Chaetomium thermophilum Uncharacterized protein (CTHT_0014990)

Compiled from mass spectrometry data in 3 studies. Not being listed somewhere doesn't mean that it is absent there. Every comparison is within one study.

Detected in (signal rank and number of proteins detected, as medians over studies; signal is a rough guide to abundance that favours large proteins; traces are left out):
mycelium: no. 580 of 3700 (1 study)
cultured cells: no. 1700 of 5000 (1 study)

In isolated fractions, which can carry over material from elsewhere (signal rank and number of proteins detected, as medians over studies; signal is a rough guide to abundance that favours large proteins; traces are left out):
cultured cells, high-molecular-weight SEC fractions: no. 450 of 3000 (1 study)